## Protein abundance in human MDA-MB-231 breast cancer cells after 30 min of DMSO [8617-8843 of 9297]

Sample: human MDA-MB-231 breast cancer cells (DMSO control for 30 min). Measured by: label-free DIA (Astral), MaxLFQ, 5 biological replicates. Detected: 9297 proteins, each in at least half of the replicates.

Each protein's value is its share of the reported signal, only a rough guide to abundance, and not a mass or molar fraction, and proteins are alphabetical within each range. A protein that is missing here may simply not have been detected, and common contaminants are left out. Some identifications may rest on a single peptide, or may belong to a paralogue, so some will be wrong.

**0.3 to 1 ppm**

| Symbol | Protein name |
| --- | --- |
| ABHD17A | Alpha/beta hydrolase domain-containing protein 17A |
| ACKR3 | Atypical chemokine receptor 3 |
| AEBP2 | Zinc finger protein AEBP2 |
| AFAP1L1 | Actin filament-associated protein 1-like 1 |
| AMMECR1L | AMMECR1-like protein |
| ANKS6 | Ankyrin repeat and SAM domain-containing protein 6 |
| AREL1 | Apoptosis-resistant E3 ubiquitin protein ligase 1 |
| ARHGAP39 | Rho GTPase-activating protein 39 |
| ARRDC3 | Arrestin domain-containing protein 3 |
| ARSA | Arylsulfatase A |
| ARVCF | Splicing regulator ARVCF |
| ASB3 | Ankyrin repeat and SOCS box protein 3 |
| ATG10 | Ubiquitin-like-conjugating enzyme ATG10 |
| ATP9A | Probable phospholipid-transporting ATPase IIA |
| B3GNT9 | UDP-GlcNAc:betaGal beta-1,3-N-acetylglucosaminyltransferase 9 |
| B3GNTL1 | Queuosine-tRNA galactosyltransferase |
| BBS1 | BBSome complex member BBS1 |
| BDP1 | Transcription factor TFIIIB component B'' homolog |
| BICRAL | BRD4-interacting chromatin-remodeling complex-associated protein-like |
| BLTP1 | Bridge-like lipid transfer protein family member 1 |
| BRI3 | Membrane protein BRI3 |
| C1orf43 | Protein C1orf43 |
| CALHM2 | Calcium homeostasis modulator protein 2 |
| CASTOR1 | Cytosolic arginine sensor for mTORC1 subunit 1 |
| CCDC71 | Coiled-coil domain-containing protein 71 |
| CD109 | CD109 antigen |
| CDH3 | Cadherin-3 |
| CDH5 | Cadherin-5 |
| CDK14 | Cyclin-dependent kinase 14 |
| CEP68 | Centrosomal protein of 68 kDa |
| CFAP418 | Cilia- and flagella-associated protein 418 |
| CNEP1R1 | Nuclear envelope phosphatase-regulatory subunit 1 |
| CNNM2 | Metal transporter CNNM2 |
| CNTNAP3 | Contactin-associated protein-like 3 |
| COA8 | Cytochrome c oxidase assembly factor 8 |
| CPT1C | Palmitoyl thioesterase CPT1C |
| CRACR2B | EF-hand calcium-binding domain-containing protein 4A |
| CRISPLD2 | Cysteine-rich secretory protein LCCL domain-containing 2 |
| CTDSP2 | Carboxy-terminal domain RNA polymerase II polypeptide A small phosphatase 2 |
| CXXC5 | CXXC-type zinc finger protein 5 |
| DBF4 | Protein DBF4 homolog A |
| DCLK1 | Serine/threonine-protein kinase DCLK1 |
| DDO | D-aspartate oxidase |
| DESI2 | Deubiquitinase DESI2 |
| DOP1A | Protein DOP1A |
| DUSP22 | Dual specificity protein phosphatase 22 |
| DYNLT2B | Dynein light chain Tctex-type protein 2B |
| E2F6 | Transcription factor E2F6 |
| EAF2 | ELL-associated factor 2 |
| EID2 | EP300-interacting inhibitor of differentiation 2 |
| EML1 | Echinoderm microtubule-associated protein-like 1 |
| EOLA2/EOLA1 | Protein EOLA2 |
| ERCC8 | DNA excision repair protein ERCC-8 |
| ETAA1 | Ewing's tumor-associated antigen 1 |
| ETFRF1 | Electron transfer flavoprotein regulatory factor 1 |
| ETV5 | ETS translocation variant 5 |
| EZH1 | Histone-lysine N-methyltransferase EZH1 |
| F13A1 | Coagulation factor XIII A chain |
| F2RL1 | Proteinase-activated receptor 2 |
| FABP3 | Fatty acid-binding protein, heart |
| FAM50B | Protein FAM50B |
| FANCM | Fanconi anemia group M protein |
| FBXL4 | F-box/LRR-repeat protein 4 |
| FBXO17 | F-box only protein 17 |
| FBXW4 | F-box/WD repeat-containing protein 4 |
| FCGR1A/FCGR1BP | High affinity immunoglobulin gamma Fc receptor I |
| FEM1C | Protein fem-1 homolog C |
| FOXM1 | Forkhead box protein M1 |
| GAL | Galanin peptides |
| GDPD3 | Lysophospholipase D GDPD3 |
| GEMIN7 | Gem-associated protein 7 |
| GGT7 | Glutathione hydrolase 7 |
| GPANK1 | G patch domain and ankyrin repeat-containing protein 1 |
| GPX4 | Phospholipid hydroperoxide glutathione peroxidase GPX4 |
| GSTA1/GSTA2 | Glutathione S-transferase A1 |
| GTDC1 | tRNA-queuosine alpha-mannosyltransferase |
| HDAC5 | Histone deacetylase 5 |
| HEMK1 | MTRF1L release factor glutamine methyltransferase |
| HMGN3 | High mobility group nucleosome-binding domain-containing protein 3 |
| HMGXB3 | HMG domain-containing protein 3 |
| HSD3B1 | 3 beta-hydroxysteroid dehydrogenase/Delta 5-->4-isomerase type 1 |
| IL15RA | Interleukin-15 receptor subunit alpha |
| IPP | Actin-binding protein IPP |
| IQCB1 | IQ calmodulin-binding motif-containing protein 1 |
| IRF7 | Interferon regulatory factor 7 |
| JRK | Jerky protein homolog |
| KIAA1549 | UPF0606 protein KIAA1549 |
| KIF3C | Kinesin-like protein KIF3C |
| KIZ | Centrosomal protein kizuna |
| KLF6 | Krueppel-like factor 6 |
| KSR1 | Kinase suppressor of Ras 1 |
| LMLN | Leishmanolysin-like peptidase |
| LPAR2 | Lysophosphatidic acid receptor 2 |
| LYSMD1 | LysM and putative peptidoglycan-binding domain-containing protein 1 |
| MAPK8IP3 | C-Jun-amino-terminal kinase-interacting protein 3 |
| MARCHF3 | E3 ubiquitin-protein ligase MARCHF3 |
| MFHAS1 | Malignant fibrous histiocytoma-amplified sequence 1 |
| MFSD4B | Sodium-dependent glucose transporter 1 |
| MID2 | Probable E3 ubiquitin-protein ligase MID2 |
| MKNK2 | MAP kinase-interacting serine/threonine-protein kinase 2 |
| MLF1 | Myeloid leukemia factor 1 |
| MOXD1 | DBH-like monooxygenase protein 1 |
| MSL2 | E3 ubiquitin-protein ligase MSL2 |
| MSL3 | MSL complex subunit 3 |
| MST1 | Hepatocyte growth factor-like protein |
| NAA60 | N-alpha-acetyltransferase 60 |
| NAPEPLD | N-acyl-phosphatidylethanolamine-hydrolyzing phospholipase D |
| PALM | Paralemmin-1 |
| PAOX | Peroxisomal N(1)-acetyl-spermine/spermidine oxidase |
| PAQR3 | Progestin and adipoQ receptor family member 3 |
| PARP16 | Protein mono-ADP-ribosyltransferase PARP16 |
| PCDH12 | Protocadherin-12 |
| PCDH7 | Protocadherin-7 |
| PCDHB10 | Protocadherin beta-10 |
| PCGF5 | Polycomb group RING finger protein 5 |
| PDE10A | cAMP and cAMP-inhibited cGMP 3',5'-cyclic phosphodiesterase 10A |
| PDGFC | Platelet-derived growth factor C |
| PER1 | Period circadian protein homolog 1 |
| PGLYRP2 | N-acetylmuramoyl-L-alanine amidase |
| PHTF1 | Protein PHTF1 |
| PLEKHJ1 | Pleckstrin homology domain-containing family J member 1 |
| PLK4 | Serine/threonine-protein kinase PLK4 |
| PLSCR4 | Phospholipid scramblase 4 |
| PLXDC2 | Plexin domain-containing protein 2 |
| POLI | DNA polymerase iota |
| PPM1D | Protein phosphatase 1D |
| PPM1H | Protein phosphatase 1H |
| PRICKLE3 | Prickle planar cell polarity protein 3 |
| PRPF40B | Pre-mRNA-processing factor 40 homolog B |
| RAD51B | DNA repair protein RAD51 homolog 2 |
| RASSF5 | Ras association domain-containing protein 5 |
| RASSF8 | Ras association domain-containing protein 8 |
| RBM18 | Probable RNA-binding protein 18 |
| RBM48 | RNA-binding protein 48 |
| RESF1 | Retroelement silencing factor 1 |
| REV1 | DNA repair protein REV1 |
| RFWD3 | E3 ubiquitin-protein ligase RFWD3 |
| RGCC | Regulator of cell cycle RGCC |
| RNF19A | E3 ubiquitin-protein ligase RNF19A |
| RNF6 | E3 ubiquitin-protein ligase RNF6 |
| RNF8 | E3 ubiquitin-protein ligase RNF8 |
| RNLS | Renalase |
| RXYLT1 | Ribitol-5-phosphate xylosyltransferase 1 |
| SETD5 | Histone-lysine N-methyltransferase SETD5 |
| SETD6 | N-lysine methyltransferase SETD6 |
| SFXN5 | Sideroflexin-5 |
| SHISA2 | Protein shisa-2 homolog |
| SKA2 | Spindle and kinetochore-associated protein 2 |
| SLC12A8 | Solute carrier family 12 member 8 |
| SLC25A16 | Solute carrier family 25 member 16 |
| SLC25A28 | Mitoferrin-2 |
| SLC25A30 | Kidney mitochondrial carrier protein 1 |
| SLC25A33 | Solute carrier family 25 member 33 |
| SLC35D2 | Nucleotide sugar transporter SLC35D2 |
| SLC41A2 | Solute carrier family 41 member 2 |
| SLC4A10 | Sodium-driven chloride bicarbonate exchanger |
| SMIM14 | Small integral membrane protein 14 |
| SMIM29 | Small integral membrane protein 29 |
| SMUG1 | Single-strand selective monofunctional uracil DNA glycosylase |
| SNAPC3 | snRNA-activating protein complex subunit 3 |
| SOCS2 | Suppressor of cytokine signaling 2 |
| SP140L | Nuclear body protein SP140-like protein |
| SPIDR | DNA repair-scaffolding protein |
| SPIRE2 | Protein spire homolog 2 |
| SPRED2 | Sprouty-related, EVH1 domain-containing protein 2 |
| SPRTN | DNA-dependent metalloprotease SPRTN |
| SULT1C2 | Sulfotransferase 1C2 |
| SZT2 | KICSTOR complex protein SZT2 |
| TASP1 | Threonine aspartase 1 |
| TCEANC2 | Transcription elongation factor A N-terminal and central domain-containing protein 2 |
| TIAM2 | Rho guanine nucleotide exchange factor TIAM2 |
| TMEM17 | Transmembrane protein 17 |
| TMEM183A | Transmembrane protein 183A |
| TMEM50B | Transmembrane protein 50B |
| TMEM62 | Transmembrane protein 62 |
| TMEM94 | Transmembrane protein 94 |
| TNS2 | Tensin-2 |
| TP73 | Tumor protein p73 |
| TPPP | Tubulin polymerization-promoting protein |
| TRANK1 | TPR and ankyrin repeat-containing protein 1 |
| TRIM62 | E3 ubiquitin-protein ligase TRIM62 |
| TRIML2 | Probable E3 ubiquitin-protein ligase TRIML2 |
| TSPAN5 | Tetraspanin-5 |
| TSPAN8 | Tetraspanin-8 |
| TSPYL2 | Testis-specific Y-encoded-like protein 2 |
| TTC14 | Tetratricopeptide repeat protein 14 |
| TTLL5 | Tubulin polyglutamylase TTLL5 |
| TUBB2B | Tubulin beta-2B chain |
| UBE2W | Ubiquitin-conjugating enzyme E2 W |
| USP42 | Ubiquitin carboxyl-terminal hydrolase 42 |
| VSTM2L | V-set and transmembrane domain-containing protein 2-like protein |
| VWA5A | von Willebrand factor A domain-containing protein 5A |
| WBP1L | WW domain binding protein 1-like |
| WDR53 | WD repeat-containing protein 53 |
| WHR1 | Winged helix repair factor 1 |
| WNT5B | Protein Wnt-5b |
| WSB2 | WD repeat and SOCS box-containing protein 2 |
| XRCC3 | DNA repair protein XRCC3 |
| YBX2 | Y-box-binding protein 2 |
| ZBED3 | Zinc finger BED domain-containing protein 3 |
| ZBTB43 | Zinc finger and BTB domain-containing protein 43 |
| ZDHHC14 | Palmitoyltransferase ZDHHC14 |
| ZDHHC18 | Palmitoyltransferase ZDHHC18 |
| ZDHHC21 | Palmitoyltransferase ZDHHC21 |
| ZFP82 | Zinc finger protein 82 homolog |
| ZIC2 | Zinc finger protein ZIC 2 |
| ZMYM6 | Zinc finger MYM-type protein 6 |
| ZNF114 | Zinc finger protein 114 |
| ZNF146 | Zinc finger protein OZF |
| ZNF263 | Zinc finger protein 263 |
| ZNF317 | Zinc finger protein 317 |
| ZNF324 | Zinc finger protein 324A |
| ZNF362 | Zinc finger protein 362 |
| ZNF385A | Zinc finger protein 385A |
| ZNF410 | Zinc finger protein 410 |
| ZNF417 | Zinc finger protein 417 |
| ZNF444 | Zinc finger protein 444 |
| ZNF496 | Zinc finger protein 496 |
| ZNF516 | Zinc finger protein 516 |
| ZNF524 | Zinc finger protein 524 |
| ZNF532 | Zinc finger protein 532 |
| ZNF551 | Zinc finger protein 551 |
| ZNF646 | Zinc finger protein 646 |
| ZNF7 | Zinc finger protein 7 |
| ZNF770 | Zinc finger protein 770 |
| ZNF776 | Zinc finger protein 776 |
| ZRANB3 | DNA annealing helicase and endonuclease ZRANB3 |